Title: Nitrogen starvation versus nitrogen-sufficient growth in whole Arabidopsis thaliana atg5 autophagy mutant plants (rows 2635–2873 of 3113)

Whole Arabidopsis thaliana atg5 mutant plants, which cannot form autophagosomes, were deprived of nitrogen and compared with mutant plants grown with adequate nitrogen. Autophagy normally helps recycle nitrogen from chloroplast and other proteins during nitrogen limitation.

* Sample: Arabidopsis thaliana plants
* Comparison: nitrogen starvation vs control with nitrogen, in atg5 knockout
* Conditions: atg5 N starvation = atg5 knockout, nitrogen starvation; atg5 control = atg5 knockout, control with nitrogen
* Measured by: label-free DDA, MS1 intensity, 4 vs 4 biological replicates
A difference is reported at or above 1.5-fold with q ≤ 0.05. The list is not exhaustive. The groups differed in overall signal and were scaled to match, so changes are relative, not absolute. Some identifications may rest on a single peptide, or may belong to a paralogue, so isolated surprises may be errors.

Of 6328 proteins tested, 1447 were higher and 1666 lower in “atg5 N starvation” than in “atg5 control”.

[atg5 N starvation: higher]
gene	name	fold_change	consistent_replicates	q
At5g08300	Succinate--CoA ligase [ADP-forming] subunit alpha-1, mitochondrial	1.6×	4/4	2e-05
GRF5	14-3-3-like protein GF14 upsilon	1.6×	4/4	8e-06
At5g39570	Uncharacterized protein At5g39570	1.6×	4/4	8e-05
At1g73970	Obscurin-like protein	1.6×	4/4	0.02
TPS25	Terpenoid synthase 25	1.6×	4/4	0.002
At4g22485	Bifunctional inhibitor/lipid-transfer protein/seed storage 2S albumin superfamily protein	1.6×	4/4	0.01
UGT92A1	UDP-glycosyltransferase 92A1	1.6×	4/4	7e-05
LSM6A	Sm-like protein LSM6A	1.6×	4/4	0.05
ACLA-3	ATP-citrate synthase alpha chain protein 3	1.6×	4/4	3e-05
TPR2	Topless-related protein 2	1.6×	4/4	0.001
At2g28360	SIT4 phosphatase-associated family protein	1.6×	4/4	0.0007
SPT6	Transcription elongation factor SPT6 homolog	1.6×	4/4	0.0002
UGT80A2	Sterol 3-beta-glucosyltransferase UGT80A2	1.6×	4/4	0.04
RAF24	RAF-like serine/threonine-protein kinase 24	1.6×	4/4	0.0003
DJ1D	Protein DJ-1 homolog D	1.6×	4/4	0.001
AATP1	ADP,ATP carrier protein 1, chloroplastic	1.6×	4/4	0.002
At5g09770	At5g09770	1.6×	4/4	0.0002
At4g16770	2-oxoglutarate (2OG) and Fe(II)-dependent oxygenase superfamily protein	1.6×	4/4	0.0004
VPS28-1	Vacuolar protein sorting-associated protein 28 homolog 1	1.6×	4/4	0.002
BCHC2	BEACH domain-containing protein C2	1.6×	4/4	6e-05
MSD1	Superoxide dismutase [Mn] 1, mitochondrial	1.6×	4/4	5e-06
At4g29700	Uncharacterized protein	1.6×	4/4	0.0001
At3g17770	At3g17770	1.6×	4/4	0.0009
VPS51	Vacuolar protein sorting-associated protein 51 homolog	1.6×	4/4	0.0003
RPN2B	26S proteasome non-ATPase regulatory subunit 1 homolog B	1.6×	4/4	8e-05
At3g53180	nodulin/glutamine synthase-like protein	1.6×	4/4	0.0002
At1g07040	2-oxoadipate dioxygenase/decarboxylase, chloroplastic	1.6×	4/4	0.002
PDIL1-3	Protein disulfide isomerase-like 1-3	1.6×	4/4	9e-06
At5g24260	At5g24260	1.6×	4/4	0.003
At3g16190	Probable inactive nicotinamidase At3g16190	1.6×	4/4	0.002
BIG2	Brefeldin A-inhibited guanine nucleotide-exchange protein 2	1.6×	4/4	0.0001
CRT3	Calreticulin-3	1.6×	4/4	7e-05
CXE13	Probable carboxylesterase 13	1.6×	4/4	0.0009
At4g31140	Glucan endo-1,3-beta-glucosidase 5	1.6×	4/4	0.008
PMK	Phosphomevalonate kinase, peroxisomal	1.6×	4/4	0.0001
ACO4	1-aminocyclopropane-1-carboxylate oxidase 4	1.6×	4/4	0.0002
At1g42480	TLR4 regulator/MIR-interacting MSAP protein	1.6×	4/4	0.0005
At5g16590	Probable inactive receptor kinase At5g16590	1.5×	4/4	0.03
PFK2	ATP-dependent 6-phosphofructokinase 2	1.5×	4/4	0.02
YIP4B	Protein YIP4b	1.5×	4/4	0.0002
DBR4	Double-stranded RNA-binding protein 4	1.5×	4/4	0.004
PLDALPHA1	Phospholipase D alpha 1	1.5×	4/4	6e-06
At4g09670	Uncharacterized oxidoreductase At4g09670	1.5×	4/4	5e-06
At3g19990	Uncharacterized protein At3g19990	1.5×	4/4	0.001
NSP4	Thiohydroximate-O-sulfate sulfur/sulfate-lyase (nitrile-forming) NSP4	1.5×	4/4	0.0004
PFP-ALPHA2	Pyrophosphate--fructose 6-phosphate 1-phosphotransferase subunit alpha 2	1.5×	4/4	7e-06
At2g15900	SORTING NEXIN 4	1.5×	4/4	0.02
HSP70-18	Heat shock 70 kDa protein 18	1.5×	2/2	0.04
At4g12300	cytochrome P450, family 706, subfamily A, polypeptide 4	1.5×	4/4	0.03
At5g25070	Neurofilament light protein	1.5×	4/4	0.002
RABA1D	Ras-related protein RABA1d	1.5×	4/4	0.002
SCPL49	Serine carboxypeptidase-like 49	1.5×	4/4	0.001
SAC6	Phosphoinositide phosphatase SAC6	1.5×	4/4	0.01
PVA12	Vesicle-associated protein 1-2	1.5×	4/4	0.0006
At3g52390	At3g52390	1.5×	4/4	0.0001
NUDT3	Nudix hydrolase 3	1.5×	4/4	8e-05
PEX11E	Peroxisomal membrane protein 11E	1.5×	4/4	0.005
At4g12230	Maspardin	1.5×	4/4	0.02
At5g65750	2-oxoglutarate dehydrogenase, E1 component	1.5×	4/4	0.0003
HINT1	Adenylylsulfatase HINT1	1.5×	4/4	1e-05
At5g58200	Phosphoesterase	1.5×	4/4	0.007
At5g61510	Probable quinone oxidoreductase	1.5×	4/4	0.0001
BSL2	Serine/threonine-protein phosphatase BSL2	1.5×	4/4	2e-05
PPCS1	Phosphopantothenate--cysteine ligase 1	1.5×	4/4	0.001
ABCB11	ABC transporter B family member 11	1.5×	4/4	0.03
PPDK	Pyruvate, phosphate dikinase 1, chloroplastic	1.5×	4/4	0.002
SPMS	Spermine synthase	1.5×	4/4	0.0007
GRF11	14-3-3-like protein GF14 omicron	1.5×	4/4	0.0004
USP	UDP-sugar pyrophosphorylase	1.5×	4/4	4e-05
UGD2	UDP-glucose 6-dehydrogenase 2	1.5×	4/4	1e-05
At2g36580	Pyruvate kinase	1.5×	4/4	7e-05
GEBPL	GLABROUS1 enhancer-binding protein-like	1.5×	4/4	0.01
At2g01410	NHL domain-containing protein	1.5×	4/4	0.0004
ACR12	ACT domain-containing protein ACR12	1.5×	4/4	8e-06
CYCLASE2	Cyclase-like protein 2	1.5×	4/4	0.002
OBAP1A	Oil body-associated protein 1A	1.5×	4/4	0.009
B'ETA	Serine/threonine protein phosphatase 2A 59 kDa regulatory subunit B' eta isoform	1.5×	4/4	0.007
ADF8	Actin-depolymerizing factor 8	1.5×	4/4	0.02
AT5G38530.1	tryptophan synthase beta type 2	1.5×	4/4	8e-05
At4g10050	protein phosphatase methylesterase	1.5×	4/4	0.0003
At5g04420	Acyl-CoA-binding domain-containing protein	1.5×	4/4	7e-05
At5g49900	Non-lysosomal glucosylceramidase	1.5×	4/4	0.02
LLG1	GPI-anchored protein LLG1	1.5×	4/4	0.001
PUX4	Plant UBX domain-containing protein 4	1.5×	4/4	0.001
CRT1	Calreticulin-1	1.5×	4/4	0.0001
At2g19870	rRNA methyltransferase 1, mitochondrial	1.5×	4/4	0.002
PGDH1	D-3-phosphoglycerate dehydrogenase 1, chloroplastic	1.5×	4/4	6e-05
At3g02770	Putative 4-hydroxy-4-methyl-2-oxoglutarate aldolase 1	1.5×	4/4	0.0002
AT3G15480.1		1.5×	4/4	0.006
At2g44360	Ecotropic viral integration site protein	1.5×	4/4	0.006
BIG4	Brefeldin A-inhibited guanine nucleotide-exchange protein 4	1.5×	4/4	0.02
AT1G65540.3	leucine zipper-EF-hand-containing transmembrane protein 2	1.5×	4/4	4e-05
At5g10730	NAD(P)-binding domain-containing protein	1.5×	4/4	0.02
At5g53140	Probable protein phosphatase 2C 76	1.5×	4/4	4e-05
GSH1	Glutamate--cysteine ligase, chloroplastic	1.5×	4/4	1e-05
RGP2	UDP-arabinopyranose mutase 2	1.5×	4/4	4e-05
At5g64030	Probable methyltransferase PMT26	1.5×	4/4	0.0004
At4g14096	F-box/LRR-repeat protein At4g14096	1.5×	4/4	0.02
HSP70-8	Heat shock 70 kDa protein 8	1.5×	4/4	0.005
UGT75B1	UDP-glycosyltransferase 75B1	1.5×	4/4	0.0006
GAPCP1	Glyceraldehyde-3-phosphate dehydrogenase GAPCP1, chloroplastic	1.5×	4/4	3e-05
CUTA	Protein CutA, chloroplastic	1.5×	4/4	0.005
GRF7	14-3-3-like protein GF14 nu	1.5×	4/4	0.0002
ASA1	Anthranilate synthase alpha subunit 1, chloroplastic	1.5×	4/4	0.001
NSP3	Thiohydroximate-O-sulfate sulfur/sulfate-lyase (nitrile-forming) NSP3	1.5×	4/4	0.0006
XPO1B	Protein EXPORTIN 1B	1.5×	4/4	0.03
BIG5	Brefeldin A-inhibited guanine nucleotide-exchange protein 5	1.5×	4/4	2e-05
EYA	Protein phosphatase EYA	1.5×	4/4	0.003
At1g05205	Hexokinase-1 protein	1.5×	4/4	0.02
At2g03780	At2g03780	1.5×	4/4	0.005
RPT3	26S proteasome regulatory subunit 6B homolog	1.5×	4/4	1e-05
VTI11	Vesicle transport v-SNARE 11	1.5×	4/4	0.0001
CBR2	NADH-cytochrome b5 reductase-like protein	1.5×	4/4	3e-05
At3g44610	AGCVIII kinase 1-12	1.5×	4/4	0.02
OEP37	Outer envelope pore protein 37, chloroplastic	1.5×	4/4	0.004
VLN2	Villin-2	1.5×	4/4	5e-06
ABCI20	ABC transporter I family member 20	1.5×	4/4	0.001
RAP74	Transcription initiation factor IIF subunit alpha	1.5×	4/4	0.04
ALDH7B4	Aldehyde dehydrogenase family 7 member B4	1.5×	4/4	0.0005

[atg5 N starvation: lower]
gene	description	fold_change	consistent_replicates	q
NUDT14	Nudix hydrolase 14, chloroplastic	1.9×	4/4	0.0002
At4g37300	maternal effect embryo arrest 59	1.9×	4/4	2e-05
HSP70-6	Heat shock 70 kDa protein 6, chloroplastic	1.9×	4/4	7e-07
SECA1	Protein translocase subunit SECA1, chloroplastic	1.9×	4/4	4e-06
AT5G44020.1		1.9×	4/4	9e-06
At3g16850	Polygalacturonase Clade F 5	1.9×	4/4	2e-05
OST3B	Probable dolichyl-diphosphooligosaccharide--protein glycosyltransferase subunit 3B	1.9×	4/4	0.02
CSLB2	Cellulose synthase-like protein B2	1.9×	4/4	0.005
AIM1	Peroxisomal fatty acid beta-oxidation multifunctional protein AIM1	1.9×	4/4	0.002
AIR9	187-kDa microtubule-associated protein AIR9	1.9×	4/4	0.01
CGS1	Cystathionine gamma-synthase 1, chloroplastic	1.9×	4/4	2e-05
At3g28460	Methyltransferase	1.9×	4/4	0.0001
PIP1-3	Aquaporin PIP1-3	1.9×	4/4	0.01
CYP89A2	Cytochrome P450 89A2	1.8×	4/4	0.02
PDCB1	PLASMODESMATA CALLOSE-BINDING PROTEIN 1	1.8×	4/4	0.002
PPD4	PsbP domain-containing protein 4, chloroplastic	1.8×	4/4	0.0001
psaD1	Photosystem I reaction center subunit II-1, chloroplastic	1.8×	4/4	0.0008
At5g16400	Thioredoxin F2, chloroplastic	1.8×	4/4	5e-05
CLSC5	Probable methyltransferase At1g29790	1.8×	4/4	0.01
At2g20440	Ypt/Rab-GAP domain of gyp1p superfamily protein	1.8×	4/4	0.04
DGAT2	Diacylglycerol O-acyltransferase 2	1.8×	4/4	0.01
OSB3	Protein OSB3, chloroplastic/mitochondrial	1.8×	4/4	0.003
RRF	Ribosome-recycling factor, chloroplastic	1.8×	4/4	0.0003
FTSZ2-1	Cell division protein FtsZ homolog 2-1, chloroplastic	1.8×	4/4	6e-06
At5g49110	Fanconi anemia group I-like protein	1.8×	4/4	1e-05
At5g23920	DUF7733 domain-containing protein	1.8×	4/4	0.04
At1g42440	At1g42440/F7F22_7	1.8×	4/4	0.0002
SBP2	Selenium-binding protein 2	1.8×	4/4	4e-05
EXO70A1	Exocyst complex component EXO70A1	1.8×	4/4	0.03
DDB1B	DNA damage-binding protein 1b	1.8×	4/4	0.0002
PGPS1	CDP-diacylglycerol--glycerol-3-phosphate 3-phosphatidyltransferase 1, chloroplastic/mitochondrial	1.8×	4/4	0.003
ABCG32	ABC transporter G family member 32	1.8×	4/4	0.0001
TIM17-2	Mitochondrial import inner membrane translocase subunit TIM17-2	1.8×	4/4	0.003
At5g12410	THUMP domain-containing protein	1.8×	4/4	0.002
At3g60510	3-hydroxyisobutyryl-CoA hydrolase-like protein 1, mitochondrial	1.8×	4/4	0.0001
At1g28670	GDSL esterase/lipase At1g28670	1.8×	4/4	0.0009
At1g10590	At1g10590/F20B24_1	1.8×	4/4	4e-05
SE	Serrate RNA effector molecule	1.8×	4/4	0.001
At1g27090	(thale cress) hypothetical protein	1.8×	4/4	4e-06
At5g16150	Plastidic glucose transporter 4	1.8×	4/4	0.005
RNR2A	Ribonucleoside-diphosphate reductase small chain A	1.8×	4/4	0.002
At3g09580	(thale cress) hypothetical protein	1.8×	4/4	0.01
At5g64130	(thale cress) hypothetical protein	1.8×	4/4	4e-06
AT5G14030.1		1.8×	4/4	0.0009
AT1G36390.2	Chloroplast GrpE 2	1.8×	4/4	2e-06
MURE	UDP-N-acetylmuramoyl-L-alanyl-D-glutamate--2,6-diaminopimelate ligase MurE homolog, chloroplastic	1.8×	4/4	8e-06
TIM13	Mitochondrial import inner membrane translocase subunit TIM13	1.8×	4/4	0.0002
At1g13690	(thale cress) hypothetical protein	1.8×	4/4	0.0001
DAP	LL-diaminopimelate aminotransferase, chloroplastic	1.8×	4/4	3e-06
SCPL42	Serine carboxypeptidase-like 42	1.8×	4/4	0.003
BCAT5	Branched-chain-amino-acid aminotransferase 5, chloroplastic	1.8×	4/4	3e-05
RPP3B	Large ribosomal subunit protein P3y	1.8×	4/4	0.0005
ABCI8	Iron-sulfur cluster assembly SufBD family protein ABCI8, chloroplastic	1.8×	4/4	0.0002
EMB3003	Dihydrolipoyllysine-residue acetyltransferase component 5 of pyruvate dehydrogenase complex, chloroplastic	1.8×	4/4	4e-06
CLPF	Clp protease adapter protein ClpF, chloroplastic	1.8×	4/4	0.002
At3g62370	AT3G62370 protein	1.8×	4/4	0.03
GRXS16	Bifunctional monothiol glutaredoxin-S16, chloroplastic	1.8×	4/4	2e-05
APA2	Aspartic proteinase A2	1.8×	4/4	0.0006
SMD3B	Small nuclear ribonucleoprotein SmD3b	1.8×	4/4	0.003
CSLC6	Probable xyloglucan glycosyltransferase 6	1.8×	2/2	0.01
NUP93A	Nuclear pore complex protein NUP93A	1.8×	4/4	0.001
At5g11580	Regulator of chromosome condensation (RCC1) family protein	1.8×	4/4	0.0003
EDR1	Serine/threonine-protein kinase EDR1	1.8×	4/4	0.004
TOC75-3	Protein TOC75-3, chloroplastic	1.8×	4/4	5e-06
DRP2A	Dynamin-2A	1.8×	4/4	1e-05
At2g21160	Translocon-associated protein subunit alpha	1.8×	4/4	0.002
SBT2.6	Subtilisin-like protease SBT2.6	1.8×	3/3	0.0008
BCA1	Beta carbonic anhydrase 1, chloroplastic	1.8×	4/4	0.02
IMPA9	Importin subunit alpha-9	1.8×	4/4	0.004
SG1	protein SLOW GREEN 1, chloroplastic	1.8×	4/4	8e-05
TIM	Triosephosphate isomerase, chloroplastic	1.8×	4/4	0.0006
At3g07660	Flocculation protein (DUF1296)	1.8×	4/4	0.0006
At3g01130	ATP synthase E chain	1.8×	4/4	0.0001
MOR1	Protein MOR1	1.8×	4/4	0.0002
At5g67200	Probable inactive receptor kinase At5g67200	1.8×	4/4	0.03
FKBP16-3	Peptidyl-prolyl cis-trans isomerase FKBP16-3, chloroplastic	1.8×	4/4	0.0007
AT1G15420.1	LANT-SPECIFIC COMPONENT OF THE PRE- rRNA PROCESSING COMPLEX1	1.8×	4/4	0.004
GNAT8	GCN5-related N-acetyltransferase 8	1.8×	4/4	0.0004
AT5G63060.1	chloroplast-localized Sec14- like protein	1.8×	4/4	0.002
At3g53560	Uncharacterized protein	1.8×	4/4	2e-05
At5g17840	(thale cress) hypothetical protein	1.8×	4/4	0.003
CYP97B3	Cytochrome P450 97B3, chloroplastic	1.8×	4/4	1e-05
FEY	Dehydrogenase/reductase SDR family member FEY	1.8×	4/4	0.01
At1g59600	ZCW7	1.8×	4/4	0.006
PER32	Peroxidase 32	1.8×	4/4	0.009
IMDH2	3-isopropylmalate dehydrogenase 2, chloroplastic	1.8×	4/4	5e-06
D14	Strigolactone esterase D14	1.8×	4/4	0.0003
SBE2.1	1,4-alpha-glucan-branching enzyme 2-1, chloroplastic/amyloplastic	1.8×	4/4	0.0004
At2g03820	Nonsense-Mediated mRNA Decay 3	1.8×	4/4	3e-05
At5g11680	Classical AGP protein	1.8×	4/4	0.001
At5g19540	DWARF AND YELLOW 1	1.8×	4/4	0.001
At5g15750	U3 small nucleolar ribonucleoprotein protein IMP3	1.8×	4/4	0.05
GDCST	Aminomethyltransferase, mitochondrial	1.8×	4/4	0.0001
At5g35170	Adenylate kinase 5, chloroplastic	1.8×	4/4	0.0006
U2B''	U2 small nuclear ribonucleoprotein B''	1.8×	4/4	3e-05
ND5	NADH-ubiquinone oxidoreductase chain 5	1.8×	4/4	0.002
At1g10580	Pre-mRNA-processing factor 17	1.8×	4/4	0.0001
WIN1	Acetylornithine aminotransferase, chloroplastic/mitochondrial	1.8×	4/4	4e-06
At4g24330	At4g24330	1.8×	4/4	0.01
At1g23460	endo-polygalacturonase	1.8×	4/4	0.005
At1g66430	Probable fructokinase-6, chloroplastic	1.8×	4/4	2e-06
TPT	Triose phosphate/phosphate translocator TPT, chloroplastic	1.8×	4/4	0.01
RRP5	rRNA biogenesis protein RRP5	1.8×	4/4	0.05
At1g09290	Uncharacterized protein At1g09290	1.7×	4/4	0.04
psaA	Photosystem I P700 chlorophyll a apoprotein A1	1.7×	4/4	0.03
TFCD	Tubulin-folding cofactor D	1.7×	4/4	0.0004
RPS16B	Small ribosomal subunit protein uS9y	1.7×	4/4	8e-06
BCE2	Lipoamide acyltransferase component of branched-chain alpha-keto acid dehydrogenase complex, mitochondrial	1.7×	4/4	0.009
NUP85	Nuclear pore complex protein NUP85	1.7×	4/4	0.003
CURT1A	Protein CURVATURE THYLAKOID 1A, chloroplastic	1.7×	4/4	0.002
KAT5	3-ketoacyl-CoA thiolase 5, peroxisomal	1.7×	4/4	0.0003
PSAK	Photosystem I reaction center subunit psaK, chloroplastic	1.7×	4/4	0.01
rps3	Small ribosomal subunit protein uS3c	1.7×	4/4	5e-06
MET1	Protein MET1, chloroplastic	1.7×	4/4	0.0009
GAPB	Glyceraldehyde-3-phosphate dehydrogenase GAPB, chloroplastic	1.7×	4/4	0.0003
At5g22620	Probable 2-carboxy-D-arabinitol-1-phosphatase	1.7×	4/4	0.0002
RPL13AC	Large ribosomal subunit protein uL13x	1.7×	4/4	0.0006
HAG3	Elongator complex protein 3	1.7×	4/4	0.002
TUFA	Elongation factor Tu, chloroplastic	1.7×	4/4	7e-05
RACK1B	Small ribosomal subunit protein RACK1y	1.7×	4/4	1e-05